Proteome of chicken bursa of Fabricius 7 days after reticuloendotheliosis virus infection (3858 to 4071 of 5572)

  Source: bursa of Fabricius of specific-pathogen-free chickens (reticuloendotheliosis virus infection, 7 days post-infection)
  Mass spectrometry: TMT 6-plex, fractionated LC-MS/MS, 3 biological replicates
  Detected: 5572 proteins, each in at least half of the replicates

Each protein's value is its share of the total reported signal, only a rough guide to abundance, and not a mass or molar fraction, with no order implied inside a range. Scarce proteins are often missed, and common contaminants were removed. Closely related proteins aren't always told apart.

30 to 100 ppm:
  A0A1D5NUA6 RNA binding motif protein 34
  A0A1D5NVJ9 Transporter associated with antigen processing 2(predicted)
  A0A1D5P670 Pol_alpha_B_N domain-containing protein
  A0A1D5P7T2 Zinc finger protein 217(predicted)
  A0A1D5P9S3 THUMP domain-containing protein
  A0A1D5PDV7 Scribble planar cell polarity protein(predicted)
  A0A1D5PQ29 Myelin protein zero like 1
  A0A3Q2TX54 Ig-like domain-containing protein
  A0A3Q2U0X4 Coiled-coil and C2 domain containing 1A
  A0A3Q2U7X0 Spectrin_like domain-containing protein(predicted)
  A0A3Q2UD98 EMI domain-containing protein
  A0A3Q2UMY6 Integrase_H2C2 domain-containing protein
  ACP2 Acid phosphatase 2, lysosomal(predicted)
  ACSS3 Acyl-CoA synthetase short chain family member 3
  ACYP2 Acylphosphatase-2
  ALKBH5 2OG-FeII_Oxy_2 domain-containing protein
  ANKRD10 Ankyrin repeat domain-containing protein 10
  APRT Pribosyltran domain-containing protein
  ARHGAP21 Rho GTPase activating protein 21(predicted)
  ARHGAP27 Rho GTPase activating protein 27
  ARL3 ADP ribosylation factor like GTPase 3
  ARMC6 Armadillo repeat containing 6
  ASMTL Acetylserotonin O-methyltransferase like
  ASNA1 Guided entry of tail-anchored proteins factor 3, ATPase
  ASXL2 Putative Polycomb group protein ASXL2
  ATP11B Phospholipid-transporting ATPase
  ATP13A2 Cation-transporting ATPase
  BEND7 BEN domain-containing protein
  BIRC5 Survivin(predicted)
  BTBD11 BTB domain containing 11
  BUB1 BUB1 mitotic checkpoint serine/threonine kinase(predicted)
  C11H16ORF87 UPF0547 domain-containing protein
  C1S Complement C1s(predicted)
  C20orf27 Calponin-homology (CH) domain-containing protein
  C2H18ORF8 Regulator of MON1-CCZ1
  CAB39 Calcium binding protein 39
  CAMK1D Calcium/calmodulin dependent protein kinase ID
  CBFB Core-binding factor subunit beta(predicted)
  CBLB E3 ubiquitin-protein ligase CBL
  CCDC12 Coiled-coil domain containing 12(predicted)
  CCDC137 Coiled-coil domain containing 137
  CCDC174 Coiled-coil domain-containing protein 174
  CCDC186 Coiled-coil domain containing 186
  CCDC43 Coiled-coil domain-containing protein 43
  CCM2 PID domain-containing protein
  CCNL1 Cyclin-L1
  CDC123 Cell division cycle 123
  CDC42EP1 CDC42 effector protein 1
  CDH11 Cadherin-11
  CDK17 Cyclin dependent kinase 17
  CENPU Centromere protein U
  CEP128 Centrosomal protein 128
  CERS5 Ceramide synthase 5
  CISD1 ZnF_CDGSH domain-containing protein
  CLDN1 Claudin
  CREPT Cell-cycle related and expression-elevated protein in tumor
  CSNK2A2 Casein kinase II subunit alpha'
  CUL5 Cullin 5
  CZH18ORF32 Chromosome 18 open reading frame 32(predicted)
  DAPP1 Dual adaptor of phosphotyrosine and 3-phosphoinositides 1(predicted)
  DDAH1 Dimethylarginine dimethylaminohydrolase 1(predicted)
  DIMT1 rRNA adenine N(6)-methyltransferase
  DOPEY2 DOP1 leucine zipper like protein A
  DPH5 Diphthamide biosynthesis 5
  DTX2 Deltex E3 ubiquitin ligase 2
  DYL1 Dynein light chain
  EFR3A EFR3 homolog A
  EHHADH Enoyl-CoA hydratase and 3-hydroxyacyl CoA dehydrogenase
  ELMO3 ELMO domain-containing protein
  EXFABP Extracellular fatty acid-binding protein
  F1P0Q3 Hdc homolog, cell cycle regulator
  FAM133 Protein FAM133
  FBXO3 F-box protein 3
  FBXO5 F-box protein 5
  FERMT1 Fermitin family member 1
  FES Tyrosine-protein kinase
  FNTA Farnesyltransferase, CAAX box, alpha
  Galphai3 G protein alpha subunit
  GCAT Glycine C-acetyltransferase
  GCDH Glutaryl-CoA dehydrogenase
  GIMAP5L AIG1-type G domain-containing protein (Fragment)(predicted)
  GLOD4 Gem nuclear organelle associated protein 4(predicted)
  GPKOW G-patch domain-containing protein
  GRPEL1 GrpE protein homolog
  GTF2H2 General transcription factor IIH subunit
  GTSE1 GTSE1_N domain-containing protein
  HACD3 Very-long-chain (3R)-3-hydroxyacyl-CoA dehydratase
  HDAC4 Histone deacetylase 4
  HIC1 Hypermethylated in cancer 1 protein
  HRG Histidine-rich glycoprotein(predicted)
  IGFBP2 Insulin-like growth factor-binding protein 2
  INSR Tyrosine-protein kinase receptor
  ISOC1 Isochorismatase domain containing 1
  ITIH3 Inter-alpha-trypsin inhibitor heavy chain 3(predicted)
  JAM3 Junctional adhesion molecule 3
  JUN Transcription factor Jun
  KLHDC4 Kelch domain containing 4(predicted)
  LOC100857892 NIDO domain-containing protein
  LOC101748706 RecQ like helicase 4(predicted)
  LOC107050229 Glucosylceramidase
  LOC107050883 Peptidylprolyl isomerase
  LOC418927 DNA-directed RNA polymerases I and III subunit RPAC2(predicted)
  LOC420294 Ubiquitin carboxyl-terminal hydrolase CYLD (Fragment)(predicted)
  LOXL1 Lysyl oxidase homolog
  MAGI3 Membrane-associated guanylate kinase, WW and PDZ domain-containing protein 3
  MAP3K20 Protein kinase domain-containing protein
  MAPKAPK3 Protein kinase domain-containing protein
  MAT1A S-adenosylmethionine synthase
  MBP Myelin basic protein
  MCRS1 Microspherule protein 1
  MED24 Mediator of RNA polymerase II transcription subunit 24
  MID1 Midline 1(predicted)
  MISP AKAP2_C domain-containing protein
  MMGT1 Membrane magnesium transporter
  MORC1 MORC family CW-type zinc finger 2
  MRPL19 Mitochondrial ribosomal protein L19
  MRPL55 39s ribosomal protein mitochondrial(predicted)
  MTMR3 Myotubularin related protein 3(predicted)
  NAALADL2 N-acetylated alpha-linked acidic dipeptidase like 2
  NADK2 NAD kinase 2, mitochondrial
  NBEAL2 Neurobeachin like 2
  NCAM1 Neural cell adhesion molecule 1
  NCOA6 Nuclear receptor coactivator 6
  NDUFA6 NADH dehydrogenase [ubiquinone] 1 alpha subcomplex subunit 6
  NECAP1 NECAP endocytosis associated 1
  NRDE2 NRDE-2, necessary for RNA interference, domain containing
  NTM Protein CEPU-1
  NUP42 Nucleoporin NUP42
  ORAI1 Calcium release-activated calcium channel protein 1
  ORC3 ORC_WH_C domain-containing protein
  OSBPL3 Oxysterol-binding protein
  P3H3 Prolyl 3-hydroxylase 3
  PAAF1 Proteasomal ATPase-associated factor 1
  PARP9 Poly(ADP-ribose) polymerase family member 9
  PCDH19 Protocadherin 19(predicted)
  PDCD5 Programmed cell death 5(predicted)
  PECR Peroxisomal trans-2-enoyl-CoA reductase(predicted)
  PKNOX1 PBX/knotted 1 homeobox 1
  PKP4 Plakophilin 4(predicted)
  PLA2G6 PNPLA9(predicted)
  PLPP2 Phospholipid phosphatase 2
  PLPP3 acidPPc domain-containing protein
  POLE2 DNA polymerase epsilon subunit 2
  POU2F1 POU domain, class 2, transcription factor 1
  PPIL3 Peptidyl-prolyl cis-trans isomerase-like 3
  PPM1A Protein phosphatase, Mg2+/Mn2+ dependent 1A
  PRADC1 Protease associated domain containing 1
  PRPF18 SFM domain-containing protein
  PSMD6 Proteasome 26S subunit, non-ATPase 6
  PTEN Phosphatidylinositol 3,4,5-trisphosphate 3-phosphatase and dual-specificity protein phosphatase PTEN
  R3HDM1 R3H domain containing 1
  RAB31 RAB31, member RAS oncogene family
  RAD54L2 RAD54 like 2(predicted)
  RAI14 Retinoic acid induced 14
  RAVER2 Ribonucleoprotein, PTB binding 2
  RBMS1 RNA binding motif single stranded interacting protein 1(predicted)
  RTN4IP1 Reticulon 4 interacting protein 1
  RWDD4 RWD domain containing 4
  SAMSN1 SAM domain, SH3 domain and nuclear localization signals 1(predicted)
  SELENOS Putative selenoprotein S(predicted)
  SENP1 SUMO specific peptidase 1
  SENP7 SUMO specific peptidase 7
  SETD7 Histone-lysine N-methyltransferase SETD7
  SETDB1 SET domain bifurcated histone lysine methyltransferase 1
  SFXN3 Sidoreflexin
  SHTN1 Shootin 1
  SLAIN2 SLAIN motif family member 2
  SLC1A4 Solute carrier family 1 member 4
  SLC29A1 Solute carrier family 29 member 1 (Augustine blood group)
  SNRPD1 Small nuclear ribonucleoprotein Sm D1
  SNTA1 Syntrophin alpha 1
  SORBS2 Sorbin and SH3 domain containing 2
  SOS1 SOS Ras/Rac guanine nucleotide exchange factor 1
  SPRYD3 SPRY domain containing 3
  SRP9 Signal recognition particle 9 kDa protein
  STAM Signal transducing adaptor molecule
  STAM2 Signal transducing adapter molecule 2
  STRBP Spermatid perinuclear RNA-binding protein
  SUPT4H1 Transcription elongation factor SPT4
  TARS2 AA_TRNA_LIGASE_II domain-containing protein
  TBRG4 Transforming growth factor beta regulator 4
  TEAD3 Transcriptional enhancer factor TEF-5
  TGFB1 Transforming growth factor beta-1 proprotein
  TIGAR
  TLK2 Tousled like kinase 2
  TLR1B TIR domain-containing protein
  TMEM115 Transmembrane protein 115
  TOMM40L Translocase of outer mitochondrial membrane 40 like
  TPPP Tubulin polymerization promoting protein
  TRAPPC10 Foie-gras_1 domain-containing protein
  TRAPPC6A Trafficking protein particle complex subunit 6B(predicted)
  TRERF1 Transcriptional regulating factor 1
  TSPAN6 Tetraspanin
  TTF2 Helicase ATP-binding domain-containing protein
  TYW5 tRNA wybutosine-synthesizing protein 5
  UBA5 Ubiquitin-like modifier-activating enzyme 5
  UBE2E2 Ubiquitin conjugating enzyme E2 E2
  UBE2J2 Ubiquitin conjugating enzyme E2 J2
  UBE2U Ubiquitin conjugating enzyme E2 C
  UEVLD UEV domain-containing protein
  URB2 URB2 ribosome biogenesis homolog
  VCAM1 Vascular cell adhesion protein 1 (Fragment)(predicted)
  WBP2NL GRAM domain-containing protein
  WDR59 GATOR2 complex protein WDR59
  WDR74 WD repeat domain 74
  WIPF2 WAS/WASL interacting protein family member 2
  WLS Protein wntless homolog
  XPC XPC complex subunit, DNA damage recognition and repair factor
  ZC3H7B Zinc finger CCCH-type containing 7B
  ZCCHC6 Terminal uridylyl transferase 7(predicted)
  ZFYVE21 FYVE-type domain-containing protein
  ZMIZ1 Zinc finger MIZ-type containing 1
  ZNF185L LIM zinc-binding domain-containing protein
  ZW10 Zw10 kinetochore protein(predicted)